Title: Drosophila melanogaster Shark, Tyrosine-protein kinase Shark

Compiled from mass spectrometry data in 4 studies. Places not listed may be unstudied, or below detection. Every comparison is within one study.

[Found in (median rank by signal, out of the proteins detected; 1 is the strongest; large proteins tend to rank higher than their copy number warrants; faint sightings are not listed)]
S2R+ cells: no. 1300 of 4200 (1 study)
prepupa: no. 4700 of 6900 (1 study)

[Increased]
P. entomophila infection (16 h) vs uninfected — dissected guts of adult male Drosophila melanogaster — 2.1-fold (n=5)

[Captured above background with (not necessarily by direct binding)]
detour:GFP pull-down vs GFP alone — anti-GFP pull-downs from Drosophila S2 cells vs anti-GFP pull-downs from Drosophila S2 cells expressing GFP — quantified only in detour:GFP (n=3)